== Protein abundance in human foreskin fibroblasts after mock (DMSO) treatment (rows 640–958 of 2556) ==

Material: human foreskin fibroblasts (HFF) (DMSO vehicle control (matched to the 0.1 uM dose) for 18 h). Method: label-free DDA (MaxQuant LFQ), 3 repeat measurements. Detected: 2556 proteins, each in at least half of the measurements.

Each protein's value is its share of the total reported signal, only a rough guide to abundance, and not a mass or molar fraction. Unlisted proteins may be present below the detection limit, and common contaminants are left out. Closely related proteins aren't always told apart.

640. MAP2K2, Dual specificity mitogen-activated protein kinase kinase 2 | 0.029%
641. CUTA, Protein CutA | 0.029%
642. HNRNPDL, Heterogeneous nuclear ribonucleoprotein D-like | 0.029%
643. SNRPD1, Small nuclear ribonucleoprotein Sm D1 | 0.029%
644. PSMB7, Proteasome subunit beta type-7 | 0.029%
645. NAMPT, Nicotinamide phosphoribosyltransferase | 0.029%
646. GOLGA3, Golgin subfamily A member 3 | 0.029%
647. ANP32A, Acidic leucine-rich nuclear phosphoprotein 32 family member A | 0.029%
648. AKR1A1, Aldo-keto reductase family 1 member A1 | 0.029%
649. GSTM2, Glutathione S-transferase Mu 2 | 0.029%
650. RNPEP, Aminopeptidase B | 0.029%
651. CRTAP, Cartilage-associated protein | 0.029%
652. PSMC1, 26S proteasome regulatory subunit 4 | 0.029%
653. LMNB2, Lamin-B2 | 0.029%
654. GRHPR, Glyoxylate reductase/hydroxypyruvate reductase | 0.029%
655. CTNNA1, Catenin alpha-1 | 0.029%
656. IGF2BP3, Insulin-like growth factor 2 mRNA-binding protein 3 | 0.029%
657. RPL30, Large ribosomal subunit protein eL30 | 0.029%
658. GNS, N-acetylglucosamine-6-sulfatase | 0.029%
659. HEXB, Beta-hexosaminidase subunit beta | 0.028%
660. ATP6V1E1, V-type proton ATPase subunit E 1 | 0.028%
661. GSTM3, Glutathione S-transferase Mu 3 | 0.028%
662. MYH10, Myosin-10 | 0.028%
663. ERGIC1, Endoplasmic reticulum-Golgi intermediate compartment protein 1 | 0.028%
664. PACSIN2, Protein kinase C and casein kinase substrate in neurons protein 2 | 0.028%
665. EEA1, Early endosome antigen 1 | 0.028%
666. DARS1, Aspartate--tRNA ligase, cytoplasmic | 0.028%
667. MMP14, Matrix metalloproteinase-14 | 0.028%
668. LAMTOR3, Ragulator complex protein LAMTOR3 | 0.028%
669. PCMT1, Protein-L-isoaspartate(D-aspartate) O-methyltransferase | 0.028%
670. PFN2, Profilin-2 | 0.028%
671. RPS27L, Ribosomal protein eS27-like | 0.028%
672. CORO1B, Coronin-1B | 0.028%
673. COPB1, Coatomer subunit beta | 0.028%
674. HNRNPF, Heterogeneous nuclear ribonucleoprotein F | 0.028%
675. EIF4B, Eukaryotic translation initiation factor 4B | 0.027%
676. HS1BP3, HCLS1-binding protein 3 | 0.027%
677. ANXA11, Annexin A11 | 0.027%
678. ATP2B4, Plasma membrane calcium-transporting ATPase 4 | 0.027%
679. PSME1, Proteasome activator complex subunit 1 | 0.027%
680. GLB1, Beta-galactosidase | 0.027%
681. RPL9, Large ribosomal subunit protein uL6 | 0.027%
682. AHSA1, Activator of 90 kDa heat shock protein ATPase homolog 1 | 0.027%
683. LRPPRC, Leucine-rich PPR motif-containing protein, mitochondrial | 0.027%
684. FBL, rRNA 2'-O-methyltransferase fibrillarin | 0.027%
685. TMEM43, Transmembrane protein 43 | 0.027%
686. AKAP12, A-kinase anchor protein 12 | 0.027%
687. CD99, CD99 antigen | 0.027%
688. ITGA5, Integrin alpha-5 | 0.027%
689. PSMD11, 26S proteasome non-ATPase regulatory subunit 11 | 0.027%
690. EIF6, Eukaryotic translation initiation factor 6 | 0.027%
691. ST13/ST13P5, Hsc70-interacting protein | 0.027%
692. BCAP31, B-cell receptor-associated protein 31 | 0.027%
693. RALY, RNA-binding protein Raly | 0.027%
694. KIF5B, Kinesin-1 heavy chain | 0.027%
695. LARP1, La-related protein 1 | 0.027%
696. YARS1, Tyrosine--tRNA ligase, cytoplasmic | 0.027%
697. RPL37A, Large ribosomal subunit protein eL43 | 0.027%
698. TWF2, Twinfilin-2 | 0.027%
699. CNDP2, Cytosolic non-specific dipeptidase | 0.027%
700. BLVRA, Biliverdin reductase A | 0.026%
701. SSB, Lupus La protein | 0.026%
702. SEC23A, Protein transport protein Sec23A | 0.026%
703. ALCAM, CD166 antigen | 0.026%
704. DNM1L, Dynamin-1-like protein | 0.026%
705. EIF4G2, Eukaryotic translation initiation factor 4 gamma 2 | 0.026%
706. FLNB, Filamin-B | 0.026%
707. DPM1, Dolichol-phosphate mannosyltransferase subunit 1 | 0.026%
708. PGRMC1, Membrane-associated progesterone receptor component 1 | 0.026%
709. NT5E, 5'-nucleotidase | 0.026%
710. RAB14, Ras-related protein Rab-14 | 0.026%
711. TFG, Protein TFG | 0.026%
712. MESD, LRP chaperone MESD | 0.026%
713. EIF4E, Eukaryotic translation initiation factor 4E | 0.026%
714. GORASP2, Golgi reassembly-stacking protein 2 | 0.026%
715. DPP3, Dipeptidyl peptidase 3 | 0.026%
716. MACROH2A1, Core histone macro-H2A.1 | 0.026%
717. SF1, Splicing factor 1 | 0.026%
718. CBX5, Chromobox protein homolog 5 | 0.026%
719. ITPA, Inosine triphosphate pyrophosphatase | 0.026%
720. TRIP6, Thyroid receptor-interacting protein 6 | 0.026%
721. ILF2, Interleukin enhancer-binding factor 2 | 0.026%
722. COPB2, Coatomer subunit beta' | 0.026%
723. SARS1, Serine--tRNA ligase, cytoplasmic | 0.026%
724. CARHSP1, Calcium-regulated heat-stable protein 1 | 0.026%
725. PRKAR1A, cAMP-dependent protein kinase type I-alpha regulatory subunit | 0.026%
726. GBA1, Lysosomal acid glucosylceramidase | 0.026%
727. SRSF2, Serine/arginine-rich splicing factor 2 | 0.026%
728. TRIM28, Transcription intermediary factor 1-beta | 0.026%
729. AK1, Adenylate kinase isoenzyme 1 | 0.026%
730. LMAN2, Vesicular integral-membrane protein VIP36 | 0.026%
731. PSAP, Prosaposin | 0.026%
732. TK1, Thymidine kinase, cytosolic | 0.025%
733. TRNT1, CCA tRNA nucleotidyltransferase 1, mitochondrial | 0.025%
734. AARS1, Alanine--tRNA ligase, cytoplasmic | 0.025%
735. TARS1, Threonine--tRNA ligase 1, cytoplasmic | 0.025%
736. SRP14, Signal recognition particle 14 kDa protein | 0.025%
737. NAGK, N-acetyl-D-glucosamine kinase | 0.025%
738. TBCA, Tubulin-specific chaperone A | 0.025%
739. IDH1, Isocitrate dehydrogenase [NADP] cytoplasmic | 0.025%
740. SQSTM1, Sequestosome-1 | 0.025%
741. MBOAT7, Membrane-bound acylglycerophosphatidylinositol O-acyltransferase MBOAT7 | 0.025%
742. PLOD1, Procollagen-lysine,2-oxoglutarate 5-dioxygenase 1 | 0.025%
743. CTPS1, CTP synthase 1 | 0.025%
744. CCT7, T-complex protein 1 subunit eta | 0.025%
745. MAP1B, Microtubule-associated protein 1B | 0.025%
746. NES, Nestin | 0.025%
747. ARMC9, LisH domain-containing protein ARMC9 | 0.025%
748. STRAP, Serine-threonine kinase receptor-associated protein | 0.025%
749. ALDOC, Fructose-bisphosphate aldolase C | 0.025%
750. ELAVL1, ELAV-like protein 1 | 0.025%
751. TMED2, Transmembrane emp24 domain-containing protein 2 | 0.025%
752. HSD17B4, Peroxisomal multifunctional enzyme type 2 | 0.025%
753. DBNL, Drebrin-like protein | 0.025%
754. OAT, Ornithine aminotransferase, mitochondrial | 0.025%
755. PCYOX1, Prenylcysteine oxidase 1 | 0.025%
756. BTF3, Transcription factor BTF3 | 0.025%
757. PDCD6IP, Programmed cell death 6-interacting protein | 0.025%
758. RO60, RNA-binding protein RO60 | 0.025%
759. MANF, Mesencephalic astrocyte-derived neurotrophic factor | 0.025%
760. ADH5, Alcohol dehydrogenase class-3 | 0.025%
761. DNMT1, DNA (cytosine-5)-methyltransferase 1 | 0.024%
762. SURF4, Surfeit locus protein 4 | 0.024%
763. RPL32, Large ribosomal subunit protein eL32 | 0.024%
764. QARS1, Glutamine--tRNA ligase | 0.024%
765. HADHB, Trifunctional enzyme subunit beta, mitochondrial | 0.024%
766. APEX1, DNA repair nuclease/redox regulator APEX1 | 0.024%
767. HSPA4, Heat shock 70 kDa protein 4 | 0.024%
768. NPC1, NPC intracellular cholesterol transporter 1 | 0.024%
769. YBX3, Y-box-binding protein 3 | 0.024%
770. CARS1, Cysteine--tRNA ligase, cytoplasmic | 0.024%
771. ACAT2, Acetyl-CoA acetyltransferase, cytosolic | 0.024%
772. DYNC1LI1, Cytoplasmic dynein 1 light intermediate chain 1 | 0.024%
773. HMGN1, Non-histone chromosomal protein HMG-14 | 0.024%
774. PSMC2, 26S proteasome regulatory subunit 7 | 0.024%
775. HM13, Signal peptide peptidase | 0.024%
776. HNRNPR, Heterogeneous nuclear ribonucleoprotein R | 0.024%
777. AIMP2, Aminoacyl tRNA synthase complex-interacting multifunctional protein 2 | 0.024%
778. FERMT2, Fermitin family homolog 2 | 0.024%
779. CTNND1, Catenin delta-1 | 0.024%
780. AP2M1, AP-2 complex subunit mu | 0.023%
781. SF3B1, Splicing factor 3B subunit 1 | 0.023%
782. DEK, Protein DEK | 0.023%
783. DDB1, DNA damage-binding protein 1 | 0.023%
784. PTGS1, Prostaglandin G/H synthase 1 | 0.023%
785. CHMP1A, Charged multivesicular body protein 1a | 0.023%
786. ERLIN2, Erlin-2 | 0.023%
787. PDLIM4, PDZ and LIM domain protein 4 | 0.023%
788. DIABLO, Diablo IAP-binding mitochondrial protein | 0.023%
789. GLRX, Glutaredoxin-1 | 0.023%
790. RPS6, Small ribosomal subunit protein eS6 | 0.023%
791. KLC1, Kinesin light chain 1 | 0.023%
792. CYC1, Cytochrome c1, heme protein, mitochondrial | 0.023%
793. PFKL, ATP-dependent 6-phosphofructokinase, liver type | 0.023%
794. DECR1, 2,4-dienoyl-CoA reductase [(3E)-enoyl-CoA-producing], mitochondrial | 0.023%
795. ALDH1L2, Mitochondrial 10-formyltetrahydrofolate dehydrogenase | 0.023%
796. EIF4H, Eukaryotic translation initiation factor 4H | 0.023%
797. HNRNPUL2, Heterogeneous nuclear ribonucleoprotein U-like protein 2 | 0.023%
798. SRXN1, Sulfiredoxin-1 | 0.023%
799. PPP3CA, Protein phosphatase 3 catalytic subunit alpha | 0.023%
800. NPC2, NPC intracellular cholesterol transporter 2 | 0.023%
801. SF3A1, Splicing factor 3A subunit 1 | 0.023%
802. TICAM2/TMED7, TIR domain-containing adapter molecule 2 | 0.023%
803. LGMN, Legumain | 0.023%
804. CPNE1, Copine-1 | 0.023%
805. THRAP3, Thyroid hormone receptor-associated protein 3 | 0.023%
806. DYNC1LI2, Cytoplasmic dynein 1 light intermediate chain 2 | 0.023%
807. SEC24D, Protein transport protein Sec24D | 0.023%
808. PSMD6, 26S proteasome non-ATPase regulatory subunit 6 | 0.023%
809. DPY30, Protein dpy-30 homolog | 0.023%
810. RANBP1, Ran-specific GTPase-activating protein | 0.023%
811. RAB2A, Ras-related protein Rab-2A | 0.023%
812. CCDC158, Coiled-coil domain-containing protein 158 | 0.023%
813. PALM2AKAP2, PALM2-AKAP2 fusion protein | 0.022%
814. GSR, Glutathione reductase, mitochondrial | 0.022%
815. IPO4, Importin-4 | 0.022%
816. HARS1, Histidine--tRNA ligase, cytoplasmic | 0.022%
817. OXSR1, Serine/threonine-protein kinase OSR1 | 0.022%
818. EIF3C/EIF3CL, Eukaryotic translation initiation factor 3 subunit C | 0.022%
819. NUP93, Nuclear pore complex protein Nup93 | 0.022%
820. TPBG, Trophoblast glycoprotein | 0.022%
821. XPO1, Exportin-1 | 0.022%
822. PGM2, Phosphopentomutase | 0.022%
823. ELOB, Elongin-B | 0.022%
824. PAPSS2, Bifunctional 3'-phosphoadenosine 5'-phosphosulfate synthase 2 | 0.022%
825. NAPA, Alpha-soluble NSF attachment protein | 0.022%
826. CDC37, Hsp90 co-chaperone Cdc37 | 0.022%
827. GYG1, Glycogenin-1 | 0.022%
828. HSD17B12, Very-long-chain 3-oxoacyl-CoA reductase | 0.022%
829. EIF3H, Eukaryotic translation initiation factor 3 subunit H | 0.022%
830. PPP1R7, Protein phosphatase 1 regulatory subunit 7 | 0.022%
831. PFAS, Phosphoribosylformylglycinamidine synthase | 0.022%
832. HSPA2, Heat shock-related 70 kDa protein 2 | 0.022%
833. PSMB3, Proteasome subunit beta type-3 | 0.022%
834. COX6C, Cytochrome c oxidase subunit 6C | 0.022%
835. CAMK2D, Calcium/calmodulin-dependent protein kinase type II subunit delta | 0.022%
836. TGOLN2, Trans-Golgi network integral membrane protein 2 | 0.022%
837. TMCO1, Calcium load-activated calcium channel | 0.021%
838. PPP1R12C, Protein phosphatase 1 regulatory subunit 12C | 0.021%
839. EIF3F, Eukaryotic translation initiation factor 3 subunit F | 0.021%
840. CDK1, Cyclin-dependent kinase 1 | 0.021%
841. RDX, Radixin | 0.021%
842. PUF60, Poly(U)-binding-splicing factor PUF60 | 0.021%
843. SRP72, Signal recognition particle subunit SRP72 | 0.021%
844. PSMD3, 26S proteasome non-ATPase regulatory subunit 3 | 0.021%
845. P4HA1, Prolyl 4-hydroxylase subunit alpha-1 | 0.021%
846. ERBIN, Erbin | 0.021%
847. GRN, Progranulin | 0.021%
848. UBE2I, SUMO-conjugating enzyme UBC9 | 0.021%
849. MAT2A, S-adenosylmethionine synthase isoform type-2 | 0.021%
850. SRI, Sorcin | 0.021%
851. PRNP, Major prion protein | 0.021%
852. PLBD2, Putative phospholipase B-like 2 | 0.021%
853. EIF3B, Eukaryotic translation initiation factor 3 subunit B | 0.021%
854. DHX38, Pre-mRNA-splicing factor ATP-dependent RNA helicase PRP16 | 0.021%
855. PAFAH1B1, Platelet-activating factor acetylhydrolase IB subunit beta | 0.021%
856. FDPS, Farnesyl pyrophosphate synthase | 0.021%
857. SDCBP, Syntenin-1 | 0.021%
858. ATP5F1C, ATP synthase F(1) complex subunit gamma, mitochondrial | 0.021%
859. GLUD1/GLUD2, Glutamate dehydrogenase 1, mitochondrial | 0.021%
860. CBR3, Carbonyl reductase [NADPH] 3 | 0.021%
861. HNRNPH3, Heterogeneous nuclear ribonucleoprotein H3 | 0.021%
862. AP2A2, AP-2 complex subunit alpha-2 | 0.021%
863. COL18A1, Collagen alpha-1(XVIII) chain | 0.021%
864. RRAS, Ras-related protein R-Ras | 0.021%
865. KHDRBS1, KH domain-containing, RNA-binding, signal transduction-associated protein 1 | 0.021%
866. ANO10, Anoctamin-10 | 0.021%
867. ATP5PD, ATP synthase peripheral stalk subunit d, mitochondrial | 0.021%
868. PABPC4, Polyadenylate-binding protein 4 | 0.021%
869. RBM14, RNA-binding protein 14 | 0.021%
870. IMMT, MICOS complex subunit MIC60 | 0.021%
871. LAP3, Cytosol aminopeptidase | 0.021%
872. SRSF7, Serine/arginine-rich splicing factor 7 | 0.021%
873. TXNL1, Thioredoxin-like protein 1 | 0.021%
874. RANBP2, E3 SUMO-protein ligase RanBP2 | 0.021%
875. SNRPA, U1 small nuclear ribonucleoprotein A | 0.021%
876. RUVBL1, RuvB-like 1 | 0.021%
877. COMT, Catechol O-methyltransferase | 0.021%
878. USP5, Ubiquitin carboxyl-terminal hydrolase 5 | 0.02%
879. DPP4, Dipeptidyl peptidase 4 | 0.02%
880. HADHA, Trifunctional enzyme subunit alpha, mitochondrial | 0.02%
881. MTPN, Myotrophin | 0.02%
882. MXRA8, Matrix remodeling-associated protein 8 | 0.02%
883. UQCRQ, Cytochrome b-c1 complex subunit 8 | 0.02%
884. PTMA, Prothymosin alpha | 0.02%
885. ACO2, Aconitate hydratase, mitochondrial | 0.02%
886. ETF1, Eukaryotic peptide chain release factor subunit 1 | 0.02%
887. SLC25A24, Mitochondrial adenyl nucleotide antiporter SLC25A24 | 0.02%
888. GSTK1, Glutathione S-transferase kappa 1 | 0.02%
889. LYPLA2, Acyl-protein thioesterase 2 | 0.02%
890. ASAH1, Acid ceramidase | 0.02%
891. SRM, Spermidine synthase | 0.02%
892. EIF2S1, Eukaryotic translation initiation factor 2 subunit 1 | 0.02%
893. AKR1C1/AKR1C3, Aldo-keto reductase family 1 member C1 | 0.02%
894. STAT1, Signal transducer and activator of transcription 1-alpha/beta | 0.02%
895. FAP, Prolyl endopeptidase FAP | 0.02%
896. CACYBP, Calcyclin-binding protein | 0.02%
897. PSMD8, 26S proteasome non-ATPase regulatory subunit 8 | 0.02%
898. EHD4, EH domain-containing protein 4 | 0.02%
899. MGST3, Glutathione S-transferase 3, mitochondrial | 0.02%
900. CLTB, Clathrin light chain B | 0.02%
901. CEP170, Centrosomal protein of 170 kDa | 0.02%
902. COX5A, Cytochrome c oxidase subunit 5A, mitochondrial | 0.02%
903. EIF3D, Eukaryotic translation initiation factor 3 subunit D | 0.02%
904. HLA-C, HLA class I histocompatibility antigen, C alpha chain | 0.02%
905. EEF1E1, Eukaryotic translation elongation factor 1 epsilon-1 | 0.02%
906. TGFB1I1, Transforming growth factor beta-1-induced transcript 1 protein | 0.02%
907. CDS2, Phosphatidate cytidylyltransferase 2 | 0.02%
908. FH, Fumarate hydratase, mitochondrial | 0.02%
909. MAGED2, Melanoma-associated antigen D2 | 0.02%
910. PPA1, Inorganic pyrophosphatase | 0.02%
911. EFTUD2, 116 kDa U5 small nuclear ribonucleoprotein component | 0.02%
912. SYPL1, Synaptophysin-like protein 1 | 0.02%
913. GIGYF2, GRB10-interacting GYF protein 2 | 0.019%
914. ATP1B3, Sodium/potassium-transporting ATPase subunit beta-3 | 0.019%
915. ALDH7A1, Alpha-aminoadipic semialdehyde dehydrogenase | 0.019%
916. ARL1, ADP-ribosylation factor-like protein 1 | 0.019%
917. DHX15, ATP-dependent RNA helicase DHX15 | 0.019%
918. CRABP2, Cellular retinoic acid-binding protein 2 | 0.019%
919. SUN2, SUN domain-containing protein 2 | 0.019%
920. GOT1, Aspartate aminotransferase, cytoplasmic | 0.019%
921. ADI1, Acireductone dioxygenase | 0.019%
922. CDV3, Protein CDV3 homolog | 0.019%
923. PSMC3, 26S proteasome regulatory subunit 6A | 0.019%
924. PTPN11, Tyrosine-protein phosphatase non-receptor type 11 | 0.019%
925. TBCB, Tubulin-folding cofactor B | 0.019%
926. PSIP1, PC4 and SFRS1-interacting protein | 0.019%
927. VAPB, Vesicle-associated membrane protein-associated protein B/C | 0.019%
928. PXN, Paxillin | 0.019%
929. CSNK2B, Casein kinase II subunit beta | 0.019%
930. GMPS, GMP synthase [glutamine-hydrolyzing] | 0.019%
931. ENAH, Protein enabled homolog | 0.019%
932. CHMP4B, Charged multivesicular body protein 4b | 0.019%
933. DLST, Dihydrolipoyllysine-residue succinyltransferase component of 2-oxoglutarate dehydrogenase complex, mitochondrial | 0.019%
934. JPT1, Jupiter microtubule associated homolog 1 | 0.019%
935. PPP1CB, Serine/threonine-protein phosphatase PP1-beta catalytic subunit | 0.019%
936. MAP1LC3B/MAP1LC3B2, Microtubule-associated protein 1 light chain 3 beta | 0.019%
937. PON2, Serum paraoxonase/arylesterase 2 | 0.018%
938. FBLIM1, Filamin-binding LIM protein 1 | 0.018%
939. PPP2CA, Serine/threonine-protein phosphatase 2A catalytic subunit alpha isoform | 0.018%
940. TWF1, Twinfilin-1 | 0.018%
941. TMOD3, Tropomodulin-3 | 0.018%
942. ANXA7, Annexin A7 | 0.018%
943. NXN, Nucleoredoxin | 0.018%
944. ECE1, Endothelin-converting enzyme 1 | 0.018%
945. HMGA2, High mobility group protein HMGI-C | 0.018%
946. LIMS1, LIM and senescent cell antigen-like-containing domain protein 1 | 0.018%
947. OGDH, 2-oxoglutarate dehydrogenase complex component E1 | 0.018%
948. SUCLG1, Succinate--CoA ligase [ADP/GDP-forming] subunit alpha, mitochondrial | 0.018%
949. PDCD5, Programmed cell death protein 5 | 0.018%
950. AK2, Adenylate kinase 2, mitochondrial | 0.018%
951. ATP6V1B2, V-type proton ATPase subunit B, brain isoform | 0.018%
952. NRBP1, Nuclear receptor-binding protein | 0.018%
953. TARDBP, TAR DNA-binding protein 43 | 0.018%
954. ATP5MG, ATP synthase F(0) complex subunit g, mitochondrial | 0.018%
955. BTF3L4, Transcription factor BTF3 homolog 4 | 0.018%
956. DNAJA1, DnaJ homolog subfamily A member 1 | 0.018%
957. PNN, Pinin | 0.018%
958. ERP44, Endoplasmic reticulum resident protein 44 | 0.018%